**Cmc1 COX assembly mitochondrial protein homolog in Mus musculus**

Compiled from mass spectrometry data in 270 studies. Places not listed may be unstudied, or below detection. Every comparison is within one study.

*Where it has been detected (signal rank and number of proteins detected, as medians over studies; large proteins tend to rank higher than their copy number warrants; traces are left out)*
- intestinal crypts [no. 630 of 4100 (1 study)]
- pancreatic cancer cells [no. 1200 of 7100 (1 study)]
- hepatocytes [no. 1100 of 5300 (2 studies, 360 to 1900)]
- intestinal epithelial cells [no. 1300 of 7300 (1 study)]
- renal proximal tubule cells [no. 740 of 2000 (1 study)]
- brown adipose tissue [no. 1200 of 5300 (6 studies, 950 to 3000)]
- GT1-7 cells [no. 1000 of 3700 (1 study)]
- astrocytes [no. 1500 of 6800 (2 studies, 1100 to 2000)]
- right ventricle [no. 1400 of 4800 (4 studies, 710 to 1500)]
- primary hepatocytes [no. 1400 of 4900 (2 studies, 630 to 2100)]
- heart infarct border zone [no. 1100 of 2900 (1 study)]
- Y1 cells [no. 1200 of 3400 (1 study)]
- adipose tissue [no. 1700 of 6500 (1 study)]
- hepatoma cells [no. 1900 of 8600 (1 study)]
- splenic red pulp macrophages [no. 1800 of 6400 (1 study)]
- hippocampal neurons [no. 2000 of 8000 (1 study)]
- hypothalamus [no. 1800 of 6700 (2 studies, 1600 to 2100)]
- Hepa 1-6 cells [no. 1800 of 6100 (2 studies, 1600 to 2000)]
- left atrium [no. 1700 of 5300 (2 studies, 1400 to 2000)]
- left ventricle [no. 1600 of 4900 (4 studies, 690 to 3600)]
- heart [no. 1500 of 3800 (22 studies, middle half 1100 to 1900)]
- cultured microglia [no. 2000 of 7000 (1 study)]
- cortical neurons [no. 2000 of 6500 (4 studies, 780 to 5600)]
- cardiomyocytes [no. 1900 of 5800 (2 studies, 1200 to 2700)]
- neuroblastoma tumor [no. 2300 of 8200 (2 studies, 1600 to 3000)]
- CD8+ T cells [no. 2100 of 6900 (7 studies, 1800 to 4800)]
- reprogrammed hepatocytes [no. 1600 of 3800 (1 study)]
- CD4+ T cells [no. 2000 of 6100 (3 studies, 1000 to 2500)]
- right atrium [no. 1900 of 5500 (2 studies, 1700 to 2200)]
- heart left ventricle [no. 1600 of 3500 (2 studies, 1200 to 1900)]
- bone marrow-derived dendritic cells [no. 1300 of 2600 (1 study)]
- oocytes [no. 1800 of 4700 (2 studies, 1500 to 2100)]
- kidney [no. 2100 of 6300 (12 studies, middle half 1700 to 3400)]
- AML12 cells [no. 2000 of 5800 (2 studies, 1400 to 2700)]
- peritoneal macrophages [no. 2200 of 6800 (1 study)]
- glomerulus [no. 2300 of 7400 (2 studies, 2300 to 2400)]
- Hoxb8-derived macrophages [no. 2000 of 5100 (2 studies, 1300 to 2600)]
- small cell lung cancer cells [no. 2100 of 5700 (1 study)]
- bone marrow-derived macrophages [no. 2200 of 6300 (5 studies, 1200 to 3400)]
- intestine [no. 2600 of 7800 (2 studies, 2200 to 3000)]
- late 2-cell embryo [no. 2100 of 5200 (2 studies, 2000 to 2200)]
- granulosa cells [no. 1700 of 3200 (1 study)]
- Neuro-2a cells [no. 2200 of 5500 (2 studies, 1900 to 2400)]
- olfactory bulb [no. 1800 of 3600 (1 study)]
- Paneth cells (Mus musculus with Salmonella enterica) [no. 2000 of 4600 (1 study)]
- gastrocnemius muscle [no. 2100 of 4700 (2 studies, 2000 to 2200)]
- Paneth cells [no. 2200 of 4600 (1 study)]
- immortalized bone marrow-derived macrophages [no. 2300 of 4900 (2 studies, 1300 to 3200)]
- soleus muscle [no. 2200 of 4700 (2 studies, 2100 to 2300)]
- Purkinje cells [no. 1700 of 2600 (1 study)]
- bone marrow-derived dendritic cells (Mus musculus with Murine coronavirus) [no. 1700 of 2600 (1 study)]
- pancreatic islets [no. 2700 of 7000 (2 studies, 2000 to 3500)]
- kidney medullary cells [no. 2200 of 4200 (1 study)]
- quadriceps muscle [no. 2300 of 4700 (2 studies, 2100 to 2400)]
- bEnd.3 cells [no. 2400 of 5300 (2 studies, 1900 to 3000)]
- femur [no. 2700 of 6200 (1 study)]
- macrophages [no. 2500 of 5500 (2 studies, 2000 to 3100)]
- late 1-cell embryo [no. 2500 of 5200 (2 studies, 2300 to 2600)]
- MII oocytes [no. 2500 of 5200 (2 studies, 2200 to 2700)]
- neural stem cells [no. 2200 of 4000 (1 study)]
- sperm [no. 1800 of 2700 (1 study)]
- embryonic stem cells [no. 2500 of 5200 (9 studies, middle half 1700 to 3300)]
- embryonic fibroblasts [no. 3000 of 6900 (10 studies, middle half 2200 to 4100)]
- colon [no. 3400 of 8800 (3 studies, 2200 to 4000)]
- ovary [no. 3200 of 7900 (1 study)]
- colon epithelial cells [no. 2700 of 5800 (2 studies, 2500 to 3000)]
- mammary tumor cells [no. 1900 of 2700 (1 study)]
- microglia [no. 2900 of 6100 (6 studies, 1700 to 3800)]
- primary myoblasts [no. 2600 of 5000 (2 studies)]
- blastocyst [no. 2600 of 5100 (2 studies, 2400 to 2900)]
- spermatocytes [no. 3100 of 7000 (1 study)]
- morula [no. 2400 of 4300 (2 studies, 2200 to 2700)]
- liver [no. 2900 of 5900 (28 studies, middle half 2300 to 3900)]
- pelvis [no. 2900 of 6100 (1 study)]
- skeletal muscle [no. 2800 of 5600 (4 studies, 1400 to 3200)]
- small intestine [no. 3200 of 6900 (1 study)]
- forearm bone [no. 3100 of 6400 (1 study)]
- stomach [no. 3400 of 7700 (1 study)]
- RAW264.7 cells [no. 3000 of 5700 (2 studies, 1800 to 4200)]
- diaphragm [no. 3100 of 6100 (1 study)]
- osteoclasts [no. 2300 of 3400 (1 study)]
- NIH-3T3 cells [no. 2600 of 4300 (1 study)]
- intestinal organoids [no. 2900 of 5300 (2 studies, 2800 to 3000)]
- brain [no. 3200 of 6200 (14 studies, middle half 2700 to 4500)]
- cortex [no. 3300 of 6700 (1 study)]
- alveolar macrophages [no. 2600 of 4000 (1 study)]
- pancreas [no. 3600 of 7900 (1 study)]
- epididymal white adipose tissue [no. 2800 of 4800 (1 study)]
- spinal cord stem cell cultures [no. 3600 of 7700 (1 study)]
- cerebellum [no. 3100 of 5700 (2 studies, 2900 to 3400)]
- cerebral cortex [no. 3500 of 6900 (4 studies, 820 to 4300)]
- iKras PDAC cells [no. 3000 of 5100 (1 study)]
- pluripotent stem cells [no. 3500 of 7000 (1 study)]
- hippocampus [no. 3300 of 6300 (10 studies, middle half 3200 to 3600)]
- mIMCD-3 cells [no. 3000 of 5100 (2 studies, 3000 to 3100)]
- LM3 cells [no. 3200 of 5800 (1 study)]
- Th2 cells [no. 3700 of 7200 (1 study)]
- striatum [no. 3300 of 5700 (3 studies, 3000 to 4000)]
- Ba/F3 cells [no. 3100 of 4900 (1 study)]
- IMG microglial cells [no. 3900 of 7700 (2 studies)]
- BV-2 cells [no. 3500 of 6200 (3 studies, 1500 to 3700)]
- natural killer cells [no. 3000 of 4600 (2 studies, 2800 to 3200)]
- cytotoxic T cells [no. 3700 of 6800 (3 studies, 3400 to 3900)]
- kidney tubules [no. 3500 of 6100 (2 studies, 3100 to 3900)]
- preCFU-E bone marrow progenitors [no. 3100 of 4400 (1 study)]
- B cells [no. 4000 of 7500 (1 study)]
- N9 microglia [no. 3700 of 6300 (1 study)]
- T cells [no. 3800 of 6800 (2 studies, 3600 to 4100)]
- liver-recruited macrophages [no. 3200 of 4600 (1 study)]
- jejunum [no. 4100 of 7600 (2 studies, 2900 to 5400)]
- hematopoietic progenitor cells [no. 3900 of 6600 (1 study)]
- spleen [no. 4200 of 7500 (3 studies, 3900 to 5200)]
- J774A.1 cells [no. 3700 of 5900 (1 study)]
- spermatogonia [no. 4200 of 7300 (1 study)]
- sciatic nerve [no. 3900 of 5900 (2 studies, 2800 to 5000)]
- mast cells [no. 4200 of 6600 (1 study)]
- gonadal white adipocytes [no. 4500 of 7600 (1 study)]
- B16 cells [no. 3900 of 5600 (1 study)]
- kidney glomerulus [no. 4900 of 8800 (1 study)]
- visceral adipose tissue [no. 4900 of 8700 (1 study)]
- colon epithelium (Mus musculus with Citrobacter rodentium) [no. 4200 of 6300 (1 study)]
- subcutaneous adipose tissue [no. 5000 of 8700 (1 study)]
- ML-1 cells [no. 4600 of 7100 (1 study)]
- thalamus [no. 5100 of 8800 (1 study)]
- bone marrow inflammatory monocytes [no. 4600 of 6700 (1 study)]
- blood progenitor cells [no. 5200 of 8300 (1 study)]
- lung [no. 5300 of 7900 (3 studies, 2000 to 5400)]
- testis [no. 6100 of 9500 (2 studies, 5600 to 6600)]

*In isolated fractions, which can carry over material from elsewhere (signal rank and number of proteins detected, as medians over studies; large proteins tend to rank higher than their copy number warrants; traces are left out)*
- brown adipocytes, mitochondria [no. 240 of 3200 (1 study)]
- heart, membranes [no. 480 of 2700 (1 study)]
- GT1-7 cells, mitochondria [no. 780 of 3400 (1 study)]
- hippocampus, synaptosomes [no. 1000 of 4000 (2 studies, 760 to 1200)]
- stem cells, chromatin [no. 1100 of 4300 (1 study)]
- bone marrow, membranes [no. 1700 of 8500 (1 study)]
- cortical neuron soma, soma [no. 1500 of 5800 (1 study)]

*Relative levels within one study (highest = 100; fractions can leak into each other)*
- right ventricle 100, left ventricle 62, left atrium 40, right atrium 36
- kidney 100, liver 61, brain 43
- dorsal spinal cord 100
- fractions of 4T1 cells: blebbisomes 100, motile vesicles 24, 2800 g pellet 6, large extracellular vesicles 5, down to small extracellular vesicles 5

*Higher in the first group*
- activated vs naive — primary B cells from mouse lymph nodes — quantified only in Activated control (n=3)
- LPS and IL-4 (24 h) vs naive — CD19+ B cells sorted from lymph nodes of adult C57BL/6 mice — 1.7-fold (n=3)
- anti-CD40 + IL-4 (40 h) vs naive — B cells purified from lymph nodes of adult C57BL/6 mice — 2-fold (n=3)
- anti-IgM (40 h) vs naive — B cells purified from lymph nodes of adult C57BL/6 mice — 2.1-fold (n=3)
- anti-IgM + anti-CD40 (40 h) vs naive — B cells purified from lymph nodes of adult C57BL/6 mice — 2.1-fold (n=3)
- anti-IgM + anti-CD40 + IL-4 (40 h) vs naive — B cells purified from lymph nodes of adult C57BL/6 mice — 2.2-fold (n=3)
- anti-IgM + IL-4 (40 h) vs naive — B cells purified from lymph nodes of adult C57BL/6 mice — 2.2-fold (n=3)
- voluntary wheel running vs sedentary, male mice at ZT4 — biceps femoris muscle of young mice — 1.7-fold (n=3)
- blastocyst vs full-grown oocyte — blastocysts from C57BL/6J female x PWK/PhJ male mice, cultured in vitro from 8-cell embryos vs full-grown oocytes of C57BL/6J female mice — quantified only in Blastocyst (n=2)
- Compound 27 Elovl1 inhibitor (7 days) vs vehicle — membrane fraction of bone marrow cells from INR leukemic mice co-cultured with bone marrow endothelial cells — 1.6-fold (n=3)
- CYLD-deficient vs wild-type, day 3 of reprogramming — mouse embryonic fibroblasts and early iPSC colonies during reprogramming with Yamanaka factors — 2-fold (n=3)
- COX10 knockout vs wild type — gastrocnemius muscle of adult male mice — 4.6-fold (n=3)
- wild-type Citrobacter rodentium infection vs uninfected — intestinal epithelial cells isolated from the colon of mice — 1.5-fold (n=2)
- 4 weeks vs 1 week of age — kidney of C57BL/6J mice — 2.2-fold (n=10)
- Ndufs4 knockout vs non-targeting control — allograft tumors of mouse melanoma cells grown in C57BL/6 mice — 1.8-fold (n=4)
- Mfn2 knockout vs control, at 8 weeks — YFP-high sorted Purkinje neurons of mice — 2-fold (n=3)
- cold (5 °C) vs thermoneutral (30 °C), 3 weeks — subcutaneous white adipose tissue of male C57BL/6J mice — 2.8-fold (n=5)

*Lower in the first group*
- cold (6 °C) for 7 days vs thermoneutrality (30 °C) — crude mitochondrial fraction from brown adipose tissue of adult mice — 3.2-fold (n=3)
- FOXK1 overexpression vs empty vector, both activated with CD3/CD28 for 48 h — primary CD4+ T cells from mice transduced with a Foxk1 vector vs primary CD4+ T cells from mice transduced with an empty vector — 1.8-fold (n=4)
- CD3/CD28 stimulation for 48 h vs not stimulated, Foxk1 knockout — CD8+ T cells from wild-type mice — 3.7-fold (n=4)
- CRM12 C. rodentium-attached cells (6 dpi) vs uninfected — EpCAM+ colonic epithelial cells sorted from distal colon of C57BL/6 mice — 1.7-fold (n=3)
- Usp30 knockout vs wild type, IL-2 maintained — in vitro activated cytotoxic T lymphocytes from mouse, maintained in IL-2 — 6.8-fold (n=4)
- Usp30 knockout vs wild type, both restimulated with anti-CD3 for 4.5 h — in vitro activated cytotoxic T lymphocytes from mouse, maintained in IL-2 — 5.6-fold (n=4)
- Usp30 knockout vs wild type, both restimulated with anti-CD3 for 4.5 h plus cycloheximide — in vitro activated cytotoxic T lymphocytes from mouse, maintained in IL-2 — 7.5-fold (n=4)
- cycloheximide vs none, during 4.5 h anti-CD3 restimulation, Usp30 knockout — in vitro activated cytotoxic T lymphocytes from mouse, maintained in IL-2 — 1.7-fold (n=4)
- 24 h of epiblast-like cell induction vs untreated — mouse embryonic stem cells (E14TG2a) differentiated towards epiblast-like cells — 1.6-fold (n=4)
- 72 h of epiblast-like cell induction vs untreated — mouse embryonic stem cells (E14TG2a) differentiated towards epiblast-like cells — 1.6-fold (n=4)
- cyclopiazonic acid (36 h) vs untreated — cranial motor neurons induced from mouse embryonic stem cells — 1.5-fold (n=2)
- Nrf2 knockout vs wild type — hippocampus of mice — 1.8-fold (n=6)
- unilateral ureteral obstruction vs sham operation — kidney of adult mice — quantified only in Sham (n=5)
- IMT vs vehicle, both on a high-fat diet — ultrapure mitochondria isolated from liver of adult male C57BL/6N mice on a high-fat diet — 1.5-fold (n=3)
- postnatal day 15 vs day 10 — oocytes isolated from mouse ovaries — 2.3-fold (n=6)

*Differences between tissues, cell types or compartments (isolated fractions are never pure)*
- MoVes vs small EVs — extracellular vesicles from mouse 4T1 breast cancer cells — 5.9-fold higher (n=3)
- MoVes vs large EVs — extracellular vesicles from mouse 4T1 breast cancer cells — 4.3-fold higher (n=3)
- dorsal spinal cord vs dorsal root ganglia — Mus musculus — 2.3-fold higher (n=6)
- kidney vs brain — Mus musculus — 2.3-fold higher (n=2)
- left atrium vs left ventricle — heart tissue of mice — 1.6-fold lower (n=3)
- liver vs brain — Mus musculus — 1.4-fold higher (n=2)
- lung vs kidney — Mus musculus — quantified only in kidney (n=3)
- right atrium vs right ventricle — heart tissue of mice — 2.7-fold lower (n=3)